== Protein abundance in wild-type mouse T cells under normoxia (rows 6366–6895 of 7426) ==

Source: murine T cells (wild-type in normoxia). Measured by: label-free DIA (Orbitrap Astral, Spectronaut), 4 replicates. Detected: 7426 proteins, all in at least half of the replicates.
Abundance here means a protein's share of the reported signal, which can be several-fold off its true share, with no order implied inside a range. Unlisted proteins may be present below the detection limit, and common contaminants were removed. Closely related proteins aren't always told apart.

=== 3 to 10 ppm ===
gene name,name
Abcb1a,ATP-dependent translocase ABCB1
Abcb6,ATP-binding cassette sub-family B member 6
Abcc4,ATP-binding cassette sub-family C member 4
Abcd4,Lysosomal cobalamin transporter ABCD4
Abhd13,Protein ABHD13
Abhd17a,Alpha/beta hydrolase domain-containing protein 17A
Abhd18,Protein ABHD18
Abl1,Tyrosine-protein kinase ABL1
Acad10,Acyl-CoA dehydrogenase family member 10
Accs,1-aminocyclopropane-1-carboxylate synthase-like protein 1
Acvrl1,Activin receptor type-1-like
Adam9,Disintegrin and metalloproteinase domain-containing protein 9
Adck1,AarF domain-containing protein kinase 1
Adcy7,Adenylate cyclase type 7
Aff1,AF4/FMR2 family member 1
Aff4,AF4/FMR2 family member 4
Afmid,Kynurenine formamidase
Agpat2,1-acyl-sn-glycerol-3-phosphate acyltransferase beta
Agtpbp1,Cytosolic carboxypeptidase 1
Ahi1,Jouberin
Ak1,Adenylate kinase isoenzyme 1
Aktip,AKT-interacting protein
Alg13,UDP-N-acetylglucosamine transferase subunit ALG13
Alg3,"Dol-P-Man:Man(5)GlcNAc(2)-PP-Dol alpha-1,3-mannosyltransferase"
Alkbh2,DNA oxidative demethylase ALKBH2
Als2,Alsin
Amacr,Alpha-methylacyl-CoA racemase
Anapc11,Anaphase-promoting complex subunit 11
Ankib1,Ankyrin repeat and IBR domain-containing protein 1
Ankrd40,Ankyrin repeat domain-containing protein 40
Ap4s1,AP-4 complex subunit sigma-1
Ap5b1,AP-5 complex subunit beta-1
Arhgap19,Rho GTPase-activating protein 19
Armc7,Armadillo repeat-containing protein 7
Asxl1,Polycomb group protein ASXL1
Atg101,Autophagy-related protein 101
Atp10a,Phospholipid-transporting ATPase VA
Axin1,Axin-1
B3galnt2,"UDP-GalNAc:beta-1,3-N-acetylgalactosaminyltransferase 2"
B3gat3,Galactosylgalactosylxylosylprotein 3-beta-glucuronosyltransferase 3
Bcdin3d,RNA 5'-monophosphate methyltransferase
Bcl3,B-cell lymphoma 3 protein homolog
Bcl9,B-cell CLL/lymphoma 9 protein
Bcl9l,B-cell CLL/lymphoma 9-like protein
C2cd3,C2 domain-containing protein 3
Cables2,CDK5 and ABL1 enzyme substrate 2
Camkk1,Calcium/calmodulin-dependent protein kinase kinase 1
Camsap2,Calmodulin-regulated spectrin-associated protein 2
Casp9,Caspase-9
Cbx2,Chromobox protein homolog 2
Ccdc77,Coiled-coil domain-containing protein 77
Ccdc85c,Coiled-coil domain-containing protein 85C
Ccny,Cyclin-Y
Ccnyl1,Cyclin-Y-like protein 1
Ccr4,C-C chemokine receptor type 4
Ccr5,C-C chemokine receptor type 5
Ccsap,"Centriole, cilia and spindle-associated protein"
Cd38,ADP-ribosyl cyclase/cyclic ADP-ribose hydrolase 1
Cdk10,Cyclin-dependent kinase 10
Cenpp,Centromere protein P
Cenpx,Centromere protein X
Cep68,Centrosomal protein of 68 kDa
Cfap410,Cilia- and flagella-associated protein 410
Cfap97,Cilia- and flagella-associated protein 97
Cfl2,Cofilin-2
Chpf,Chondroitin sulfate synthase 2
Cibar1,CBY1-interacting BAR domain-containing protein 1
Clcn7,H(+)/Cl(-) exchange transporter 7
Cldnd1,Claudin domain-containing protein 1
Cmc4,Cx9C motif-containing protein 4
Cmpk2,"UMP-CMP kinase 2, mitochondrial"
Cmtr2,Cap-specific mRNA (nucleoside-2'-O-)-methyltransferase 2
Cnrip1,CB1 cannabinoid receptor-interacting protein 1
Cox10,"Protoheme IX farnesyltransferase, mitochondrial"
Cox11,"Cytochrome c oxidase assembly protein COX11, mitochondrial"
Cpne2,Copine-2
Crcp,DNA-directed RNA polymerase III subunit RPC9
Creld1,Protein disulfide isomerase Creld1
Cutc,Copper homeostasis protein cutC homolog
Dag1,Dystroglycan 1
Dclre1c,Protein artemis
Dctd,Deoxycytidylate deaminase
Ddx28,Probable ATP-dependent RNA helicase DDX28
Ddx59,Probable ATP-dependent RNA helicase DDX59
Dennd1a,DENN domain-containing protein 1A
Dennd5a,DENN domain-containing protein 5A
Dffb,DNA fragmentation factor subunit beta
Dgkd,Diacylglycerol kinase delta
Dhx40,Probable ATP-dependent RNA helicase DHX40
Dmac2l,"ATP synthase subunit s, mitochondrial"
Dnajc16,DnaJ homolog subfamily C member 16
Dnlz,DNL-type zinc finger protein
Dtl,Denticleless protein homolog
Dtx3,Probable E3 ubiquitin-protein ligase DTX3
E2f2,Transcription factor E2F2
Ears2,"Nondiscriminating glutamyl-tRNA synthetase EARS2, mitochondrial"
Ece1,Endothelin-converting enzyme 1
Elk3,ETS domain-containing protein Elk-3
Elmod2,ELMO domain-containing protein 2
Enkd1,Enkurin domain-containing protein 1
Epc1,Enhancer of polycomb homolog 1
Epc2,Enhancer of polycomb homolog 2
Exoc6b,Exocyst complex component 6B
Ext2,Exostosin-2
Extl2,Exostosin-like 2
F13a1,Coagulation factor XIII A chain
Fahd1,"Oxaloacetate tautomerase FAHD1, mitochondrial"
Fam110a,Protein FAM110A
Fam118a,Protein FAM118A
Fam193b,Protein FAM193B
Fam204a,Protein FAM204A
Fam221a,Protein FAM221A
Fancg,Fanconi anemia group G protein homolog
Fars2,"Phenylalanine--tRNA ligase, mitochondrial"
Fbxo11,F-box only protein 11
Fbxo2,F-box only protein 2
Fcho2,F-BAR domain only protein 2
Fem1b,Protein fem-1 homolog B
Fez2,Fasciculation and elongation protein zeta-2
Firrm,FIGNL1-interacting regulator of recombination and mitosis
Fkrp,Ribitol 5-phosphate transferase FKRP
Flcn,Folliculin
Flvcr1,Choline/ethanolamine transporter FLVCR1
Foxn3,Forkhead box protein N3
Galc,Galactocerebrosidase
Gan,Gigaxonin
Gatb,"Glutamyl-tRNA(Gln) amidotransferase subunit B, mitochondrial"
Gca,Grancalcin
Ggnbp2,Gametogenetin-binding protein 2
Ggt1,Glutathione hydrolase 1 proenzyme
Ggta1,"N-acetyllactosaminide alpha-1,3-galactosyltransferase"
Gk5,Glycerol kinase 5
Gls2,"Glutaminase liver isoform, mitochondrial"
Glt8d1,Glycosyltransferase 8 domain-containing protein 1
Gnaq,Guanine nucleotide-binding protein G(q) subunit alpha
Golga1,Golgin subfamily A member 1
Golm2,Protein GOLM2
Gpn2,GPN-loop GTPase 2
Gpr108,Protein GPR108
Gpr179,G-protein coupled receptor 179
Gramd2b,GRAM domain-containing protein 2B
Gsta1,Glutathione S-transferase A1
Gtpbp10,GTP-binding protein 10
H2-Q10,"H-2 class I histocompatibility antigen, Q10 alpha chain"
Helq,Helicase POLQ-like
Hivep2,Transcription factor HIVEP2
Hsd11b1,11-beta-hydroxysteroid dehydrogenase 1
Ice1,Little elongation complex subunit 1
Ifi204,Interferon-activable protein 204
Ikzf2,Zinc finger protein Helios
Il1rap,Interleukin-1 receptor accessory protein
Il27ra,Interleukin-27 receptor subunit alpha
Impact,Protein IMPACT
Ing4,Inhibitor of growth protein 4
Insr,Insulin receptor
Isca1,"Iron-sulfur cluster assembly 1 homolog, mitochondrial"
Isoc2b,Isochorismatase domain-containing protein 2B
Itga3,Integrin alpha-3
Itga5,Integrin alpha-5
Itgb1bp1,Integrin beta-1-binding protein 1
Kat14,Cysteine-rich protein 2-binding protein
Kct2,Keratinocyte-associated transmembrane protein 2
Kif18a,Kinesin-like protein KIF18A
Kifap3,Kinesin-associated protein 3
Klhl11,Kelch-like protein 11
Klhl18,Kelch-like protein 18
Kmt2e,Inactive histone-lysine N-methyltransferase 2E
Kmt5a,N-lysine methyltransferase KMT5A
Kxd1,KxDL motif-containing protein 1
Lancl3,LanC-like protein 3
Lats1,Serine/threonine-protein kinase LATS1
Lgals8,Galectin-8
Lipt1,"Lipoyl amidotransferase LIPT1, mitochondrial"
Lmbrd1,Lysosomal cobalamin transport escort protein LMBD1
Lmo4,LIM domain transcription factor LMO4
Lnx2,Ligand of Numb protein X 2
Lrrc32,Transforming growth factor beta activator LRRC32
Ltb,Lymphotoxin-beta
Lyrm1,LYR motif-containing protein 1
Lyrm2,LYR motif-containing protein 2
Lyrm7,Complex III assembly factor LYRM7
Lysmd1,LysM and putative peptidoglycan-binding domain-containing protein 1
Lysmd2,LysM and putative peptidoglycan-binding domain-containing protein 2
Maff,Transcription factor MafF
Map3k8,Mitogen-activated protein kinase kinase kinase 8
Mapda,N6-Methyl-AMP deaminase
Mapre3,Microtubule-associated protein RP/EB family member 3
Matk,Megakaryocyte-associated tyrosine-protein kinase
Mbtps2,Membrane-bound transcription factor site-2 protease
Mcee,"Methylmalonyl-CoA epimerase, mitochondrial"
Mcm10,Protein MCM10 homolog
Mcm9,DNA helicase MCM9
Mcur1,Mitochondrial calcium uniporter regulator 1
Me1,NADP-dependent malic enzyme
Med26,Mediator of RNA polymerase II transcription subunit 26
Med7,Mediator of RNA polymerase II transcription subunit 7
Mettl18,Histidine protein methyltransferase 1 homolog
Mex3c,RNA-binding E3 ubiquitin-protein ligase MEX3C
Mfap3,Microfibril-associated glycoprotein 3
Mfsd1,Lysosomal dipeptide transporter MFSD1
Mfsd5,Molybdate-anion transporter
Mfsd8,Major facilitator superfamily domain-containing protein 8
Mgat4a,"Alpha-1,3-mannosyl-glycoprotein 4-beta-N-acetylglucosaminyltransferase A"
Mgat5,"Alpha-1,6-mannosylglycoprotein 6-beta-N-acetylglucosaminyltransferase A"
Mindy1,Ubiquitin carboxyl-terminal hydrolase MINDY-1
Mknk1,MAP kinase-interacting serine/threonine-protein kinase 1
Mlycd,"Malonyl-CoA decarboxylase, mitochondrial"
Mospd1,Motile sperm domain-containing protein 1
Mpv17,Mitochondrial inner membrane protein Mpv17
Mpv17l2,Mpv17-like protein 2
Mrpl42,Large ribosomal subunit protein mL42
Mrpl52,Large ribosomal subunit protein mL52
Mrps18c,Small ribosomal subunit protein bS18m
Msantd2,Myb/SANT-like DNA-binding domain-containing protein 2
Msrb2,"Methionine-R-sulfoxide reductase B2, mitochondrial"
Mterf2,"Transcription termination factor 2, mitochondrial"
Mtf1,Metal regulatory transcription factor 1
Mtif3,"Translation initiation factor IF-3, mitochondrial"
Mtnd4,NADH-ubiquinone oxidoreductase chain 4
Mtrfr,Mitochondrial translation release factor in rescue
Mul1,Mitochondrial ubiquitin ligase activator of NFKB 1
Myadm,Myeloid-associated differentiation marker
Mybl2,Myb-related protein B
Myo19,Unconventional myosin-XIX
Naa80,N-alpha-acetyltransferase 80
Nabp1,SOSS complex subunit B2
Nbr1,Next to BRCA1 gene 1 protein
Ncoa1,Nuclear receptor coactivator 1
Ndel1,Nuclear distribution protein nudE-like 1
Ndufaf6,"NADH dehydrogenase (ubiquinone) complex I, assembly factor 6"
Nemp2,Nuclear envelope integral membrane protein 2
Nf1,Neurofibromin
Nfkbie,NF-kappa-B inhibitor epsilon
Nin,Ninein
Nme6,Nucleoside diphosphate kinase 6
Nmnat3,Nicotinamide/nicotinic acid mononucleotide adenylyltransferase 3
Noct,Nocturnin
Nrros,Transforming growth factor beta activator LRRC33
Nubpl,Iron-sulfur cluster transfer protein NUBPL
Oip5,Protein Mis18-beta
Oma1,"Metalloendopeptidase OMA1, mitochondrial"
P2ry14,P2Y purinoceptor 14
P33monox,Putative monooxygenase p33MONOX
Pacsin1,Protein kinase C and casein kinase substrate in neurons protein 1
Pbx2,Pre-B-cell leukemia transcription factor 2
Pcbp4,Poly(rC)-binding protein 4
Pcmtd1,Protein-L-isoaspartate O-methyltransferase domain-containing protein 1
Pdcd7,Programmed cell death protein 7
Pdf,"Peptide deformylase, mitochondrial"
Pdss2,All trans-polyprenyl-diphosphate synthase PDSS2
Phf20,PHD finger protein 20
Phka2,"Phosphorylase b kinase regulatory subunit alpha, liver isoform"
Phospho2,Pyridoxal phosphate phosphatase PHOSPHO2
Pi4k2b,Phosphatidylinositol 4-kinase type 2-beta
Piezo1,Piezo-type mechanosensitive ion channel component 1
Pigq,Phosphatidylinositol N-acetylglucosaminyltransferase subunit Q
Pim1,Serine/threonine-protein kinase pim-1
Pim2,Serine/threonine-protein kinase pim-2
Pja1,E3 ubiquitin-protein ligase Praja-1
Pld4,5'-3' exonuclease PLD4
Pls3,Plastin-3
Pnpla2,Patatin-like phospholipase domain-containing protein 2
Pnpla7,Patatin-like phospholipase domain-containing protein 7
Pnpla8,Calcium-independent phospholipase A2-gamma
Polh,DNA polymerase eta
Pon3,Serum paraoxonase/lactonase 3
Pou2f2,"POU domain, class 2, transcription factor 2"
Ppic,Peptidyl-prolyl cis-trans isomerase C
Ppp2r3c,Serine/threonine-protein phosphatase 2A regulatory subunit B'' subunit gamma
Prag1,Inactive tyrosine-protein kinase PRAG1
Prelid2,PRELI domain-containing protein 2
Prkag2,5'-AMP-activated protein kinase subunit gamma-2
Prkx,cAMP-dependent protein kinase catalytic subunit PRKX
Prmt6,Protein arginine N-methyltransferase 6
Ptdss2,Phosphatidylserine synthase 2
Pyroxd1,Pyridine nucleotide-disulfide oxidoreductase domain-containing protein 1
Q8BGK9,Uncharacterized protein C3orf18 homolog
Q8VE95,UPF0598 protein C8orf82 homolog
Q91WD4,UPF0415 protein C7orf25 homolog
Q9D2X8,Uncharacterized protein C8orf76 homolog
Rab23,Ras-related protein Rab-23
Rab32,Ras-related protein Rab-32
Rad51b,DNA repair protein RAD51 homolog 2
Rasgrp4,RAS guanyl-releasing protein 4
Rcbtb1,RCC1 and BTB domain-containing protein 1
Reep1,Receptor expression-enhancing protein 1
Relb,Transcription factor RelB
Rest,RE1-silencing transcription factor
Rfx3,Transcription factor RFX3
Rhbdd1,Rhomboid-related protein 4
Rhoc,Rho-related GTP-binding protein RhoC
Rinl,Ras and Rab interactor-like protein
Ripor1,Rho family-interacting cell polarization regulator 1
Ripor2,Rho family-interacting cell polarization regulator 2
Rnaseh1,Ribonuclease H1
Rnf34,E3 ubiquitin-protein ligase RNF34
Rnf6,E3 ubiquitin-protein ligase RNF6
Rreb1,Ras-responsive element-binding protein 1
Rrn3,RNA polymerase I-specific transcription initiation factor RRN3
Rsrp1,Arginine/serine-rich protein 1
Rundc3b,RUN domain-containing protein 3B
Runx1,Runt-related transcription factor 1
Rwdd2b,RWD domain-containing protein 2B
S100a5,Protein S100-A5
Samd4b,Protein Smaug homolog 2
Sec14l1,SEC14-like protein 1
Sec22a,Vesicle-trafficking protein SEC22a
Sell,L-selectin
Sema4b,Semaphorin-4B
Setd5,Histone-lysine N-methyltransferase SETD5
Sfi1,Protein SFI1 homolog
Sfn,14-3-3 protein sigma
Sh3bp5l,SH3 domain-binding protein 5-like
Shq1,Protein SHQ1 homolog
Slc11a2,Natural resistance-associated macrophage protein 2
Slc15a4,Solute carrier family 15 member 4
Slc1a4,Neutral amino acid transporter A
Slc35a3,UDP-N-acetylglucosamine transporter
Slc38a2,Sodium-coupled neutral amino acid symporter 2
Slc38a9,Neutral amino acid transporter 9
Slc39a11,Zinc transporter ZIP11
Slc39a14,Metal cation symporter ZIP14
Slc4a2,Anion exchange protein 2
Slc9a1,Sodium/hydrogen exchanger 1
Slc9a6,Sodium/hydrogen exchanger 6
Slc9a9,Sodium/hydrogen exchanger 9
Slf2,SMC5-SMC6 complex localization factor protein 2
Slx4,Structure-specific endonuclease subunit SLX4
Slx4ip,Protein SLX4IP
Smad3,Mothers against decapentaplegic homolog 3
Smdt1,"Essential MCU regulator, mitochondrial"
Smim11,Small integral membrane protein 11
Smug1,Single-strand selective monofunctional uracil DNA glycosylase
Snrnp35,U11/U12 small nuclear ribonucleoprotein 35 kDa protein
Snx14,Sorting nexin-14
Specc1l,Cytospin-A
Spin4,Spindlin-4
Spry2,Protein sprouty homolog 2
Srrd,SRR1-like protein
Stard3nl,STARD3 N-terminal-like protein
Stard7,"StAR-related lipid transfer protein 7, mitochondrial"
Stil,SCL-interrupting locus protein homolog
Tacc2,Transforming acidic coiled-coil-containing protein 2
Taf1a,TATA box-binding protein-associated factor RNA polymerase I subunit A
Taf1b,TATA box-binding protein-associated factor RNA polymerase I subunit B
Tbc1d20,TBC1 domain family member 20
Tbxa2r,Thromboxane A2 receptor
Tceanc2,Transcription elongation factor A N-terminal and central domain-containing protein 2
Tcf3,Transcription factor E2-alpha
Tesc,Calcineurin B homologous protein 3
Tespa1,Protein TESPA1
Tet3,Methylcytosine dioxygenase TET3
Tfb2m,"Dimethyladenosine transferase 2, mitochondrial"
Tfpt,TCF3 fusion partner homolog
Thumpd2,U6 snRNA (guanine-N(2))-methyltransferase THUMPD2
Timm17a,Mitochondrial import inner membrane translocase subunit Tim17-A
Tjp3,Tight junction protein ZO-3
Tlcd2,TLC domain-containing protein 2
Tmbim4,Protein lifeguard 4
Tmco4,Transmembrane and coiled-coil domain-containing protein 4
Tmem126b,"Complex I assembly factor TMEM126B, mitochondrial"
Tmem135,Transmembrane protein 135
Tmem161a,Transmembrane protein 161A
Tmem163,Transmembrane protein 163
Tmem186,Transmembrane protein 186
Tmem223,Transmembrane protein 223
Tmem39b,Transmembrane protein 39B
Tmem41a,Transmembrane protein 41A
Tnfsf11,Tumor necrosis factor ligand superfamily member 11
Tnk2,Activated CDC42 kinase 1
Tomm40l,Mitochondrial import receptor subunit TOM40B
Topors,E3 ubiquitin-protein ligase Topors
Tp53,Cellular tumor antigen p53
Tp53bp2,Apoptosis-stimulating of p53 protein 2
Tpmt,Thiopurine S-methyltransferase
Traf3,TNF receptor-associated factor 3
Traf3ip1,TRAF3-interacting protein 1
Traf4,TNF receptor-associated factor 4
Trappc2,Trafficking protein particle complex subunit 2
Trpm7,Transient receptor potential cation channel subfamily M member 7
Tsc1,Hamartin
Tsc22d2,TSC22 domain family protein 2
Tspan14,Tetraspanin-14
Tspan6,Tetraspanin-6
Ttc14,Tetratricopeptide repeat protein 14
Ttl,Tubulin--tyrosine ligase
Tubgcp5,Gamma-tubulin complex component 5
Ublcp1,Ubiquitin-like domain-containing CTD phosphatase 1
Ubxn8,UBX domain-containing protein 8
Ugcg,Ceramide glucosyltransferase
Usp46,Ubiquitin carboxyl-terminal hydrolase 46
Wasl,Actin nucleation-promoting factor WASL
Wdr13,WD repeat-containing protein 13
Wdr47,WD repeat-containing protein 47
Wwox,WW domain-containing oxidoreductase
Xrcc3,DNA repair protein XRCC3
Xylt2,Xylosyltransferase 2
Yipf6,Protein YIPF6
Zbtb17,Zinc finger and BTB domain-containing protein 17
Zc3h12a,Endoribonuclease ZC3H12A
Zdhhc15,Palmitoyltransferase ZDHHC15
Zdhhc17,Palmitoyltransferase ZDHHC17
Zfp41,Zinc finger protein 41
Zfyve21,Zinc finger FYVE domain-containing protein 21
Zhx3,Zinc fingers and homeoboxes protein 3
Zmat3,Zinc finger matrin-type protein 3
Znf131,Zinc finger protein 131
Znf146,Zinc finger protein OZF
Znf277,Zinc finger protein 277
Znf507,Zinc finger protein 507

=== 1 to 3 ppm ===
gene,protein name
Abhd15,Protein ABHD15
Abhd17b,Alpha/beta hydrolase domain-containing protein 17B
Adprm,Manganese-dependent ADP-ribose/CDP-alcohol diphosphatase
Ahr,Aryl hydrocarbon receptor
Amz2,Archaemetzincin-2
Arid3b,AT-rich interactive domain-containing protein 3B
Atxn7l3,Ataxin-7-like protein 3
Azi2,5-azacytidine-induced protein 2
Bahd1,Bromo adjacent homology domain-containing 1 protein
Bin3,Bridging integrator 3
Bltp1,Bridge-like lipid transfer protein family member 1
Btbd9,BTB/POZ domain-containing protein 9
Ca5b,"Carbonic anhydrase 5B, mitochondrial"
Ccdc85b,Coiled-coil domain-containing protein 85B
Cd151,CD151 antigen
Cd160,CD160 antigen
Cebpb,CCAAT/enhancer-binding protein beta
Chd9,Chromodomain-helicase-DNA-binding protein 9
Cib1,Calcium and integrin-binding protein 1
Cop1,E3 ubiquitin-protein ligase COP1
Cox7a1,"Cytochrome c oxidase subunit 7A1, mitochondrial"
Cspp1,Centrosome and spindle pole associated protein 1
Daglb,Diacylglycerol lipase-beta
Ddit4,DNA damage-inducible transcript 4 protein
Dnajb5,DnaJ homolog subfamily B member 5
Dnmbp,Dynamin-binding protein
Dolpp1,Dolichyldiphosphatase 1
Dop1a,Protein DOP1A
Dpp7,Dipeptidyl peptidase 2
Dusp19,Dual specificity protein phosphatase 19
Dusp22,Dual specificity protein phosphatase 22
Exd2,Exonuclease 3'-5' domain-containing protein 2
Fam78a,Protein FAM78A
Fgr,Tyrosine-protein kinase Fgr
Foxm1,Forkhead box protein M1
Fsip2,Fibrous sheath-interacting protein 2
Galnt4,Polypeptide N-acetylgalactosaminyltransferase 4
Gata3,Trans-acting T-cell-specific transcription factor GATA-3
Gcnt1,"Beta-1,3-galactosyl-O-glycosyl-glycoprotein beta-1,6-N-acetylglucosaminyltransferase"
Glrx2,"Glutaredoxin-2, mitochondrial"
Gypc,Glycophorin-C
Gzmf,Granzyme F
Hmgcr,3-hydroxy-3-methylglutaryl-coenzyme A reductase
Hyls1,Centriolar and ciliogenesis-associated protein HYLS1
Ift20,Intraflagellar transport protein 20 homolog
Ikbip,Inhibitor of nuclear factor kappa-B kinase-interacting protein
Ikbke,Inhibitor of nuclear factor kappa-B kinase subunit epsilon
Il17ra,Interleukin-17 receptor A
Jun,Transcription factor Jun
Katnal1,Katanin p60 ATPase-containing subunit A-like 1
Kctd1,BTB/POZ domain-containing protein KCTD1
Kctd9,BTB/POZ domain-containing protein KCTD9
Krcc1,Lysine-rich coiled-coil protein 1
Lat2,Linker for activation of T-cells family member 2
Lfng,"Beta-1,3-N-acetylglucosaminyltransferase lunatic fringe"
Lmtk2,Serine/threonine-protein kinase LMTK2
Lrrc8d,Volume-regulated anion channel subunit LRRC8D
Ly6c2,Lymphocyte antigen 6C2
Mapk6,Mitogen-activated protein kinase 6
Mfsd6,Major facilitator superfamily domain-containing protein 6
Mocos,Molybdenum cofactor sulfurase
Mospd3,Motile sperm domain-containing protein 3
Mtrf1,"Peptide chain release factor 1, mitochondrial"
Nmrk1,Nicotinamide riboside kinase 1
Nprl3,GATOR1 complex protein NPRL3
Nrp1,Neuropilin-1
Ormdl3,ORM1-like protein 3
Pik3r2,Phosphatidylinositol 3-kinase regulatory subunit beta
Pknox1,Homeobox protein PKNOX1
Pla2g6,85/88 kDa calcium-independent phospholipase A2
Ppm1d,Protein phosphatase 1D
Ppm1j,Protein phosphatase 1J
Prdm15,PR domain zinc finger protein 15
Psen2,Presenilin-2
Ptcd1,"Pentatricopeptide repeat-containing protein 1, mitochondrial"
Ptpn3,Tyrosine-protein phosphatase non-receptor type 3
Ptpn5,Tyrosine-protein phosphatase non-receptor type 5
R3hdm4,R3H domain-containing protein 4
Rab12,Ras-related protein Rab-12
Rab33a,Ras-related protein Rab-33A
Ralgps2,Ras-specific guanine nucleotide-releasing factor RalGPS2
Rbm12b1,RNA-binding protein 12B-A
Rcan3,Calcipressin-3
Resf1,Retroelement silencing factor 1
Rft1,Man(5)GlcNAc(2)-PP-dolichol translocation protein RFT1
Rgs18,Regulator of G-protein signaling 18
Rmi2,RecQ-mediated genome instability protein 2
Rnf146,E3 ubiquitin-protein ligase RNF146
Rufy2,RUN and FYVE domain-containing protein 2
Sesn2,Sestrin-2
Siva1,Apoptosis regulatory protein Siva
Slc25a25,Mitochondrial adenyl nucleotide antiporter SLC25A25
Slc25a30,Kidney mitochondrial carrier protein 1
Slc39a8,Metal cation symporter ZIP8
Slc4a8,Electroneutral sodium bicarbonate exchanger 1
Slf1,SMC5-SMC6 complex localization factor protein 1
Slfn2,Schlafen family member 2
Smad5,Mothers against decapentaplegic homolog 5
Snrnp48,U11/U12 small nuclear ribonucleoprotein 48 kDa protein
Snx16,Sorting nexin-16
Spindoc,Spindlin interactor and repressor of chromatin-binding protein
St8sia1,"Alpha-N-acetylneuraminide alpha-2,8-sialyltransferase"
Sufu,Suppressor of fused homolog
Susd3,Sushi domain-containing protein 3
Szt2,KICSTOR complex protein SZT2
Taf4b,Transcription initiation factor TFIID subunit 4B
Tmem154,Transmembrane protein 154
Tnfrsf22,Tumor necrosis factor receptor superfamily member 22
Tnfrsf26,Tumor necrosis factor receptor superfamily member 26
Trim30a,Tripartite motif-containing protein 30A
Trim8,E3 ubiquitin-protein ligase TRIM8
Tvp23b,Golgi apparatus membrane protein TVP23 homolog B
Tysnd1,Peroxisomal leader peptide-processing protease
Ubxn2b,UBX domain-containing protein 2B
Ung,Uracil-DNA glycosylase
Vgll4,Transcription cofactor vestigial-like protein 4
Wrap73,WD repeat-containing protein WRAP73
Znf431,Zinc finger protein 431
Znf526,Zinc finger protein 526
Zswim8,Zinc finger SWIM domain-containing protein 8